**yqjY, Uncharacterized protein YqjY, Bacillus subtilis**

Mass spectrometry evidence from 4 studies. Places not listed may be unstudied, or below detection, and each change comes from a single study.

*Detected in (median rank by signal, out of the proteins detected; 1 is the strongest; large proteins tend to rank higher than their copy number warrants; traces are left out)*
  cultured cells	rank 180 of 1600 (3 studies, 60 to 890)
  pellicle biofilm	rank 1400 of 2500 (1 study)

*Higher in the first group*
  Bacillus subtilis cultures grown in LB medium at 37 °C | 30 min at 54 °C vs before heat shock, wild type | quantified only in WT 30 min (n=3)
  Bacillus subtilis cultures grown in LB medium at 37 °C | 60 min at 54 °C vs before heat shock, wild type | quantified only in WT 60 min (n=3)
  Bacillus subtilis cultures grown in LB medium at 37 °C | ymcA deletion vs wild type, before heat shock | quantified only in ymcA 0 min (n=3)
  pellicle biofilm of Bacillus subtilis NCIB 3610 | 20 h vs 8 h of biofilm growth | 1.6× (n=3)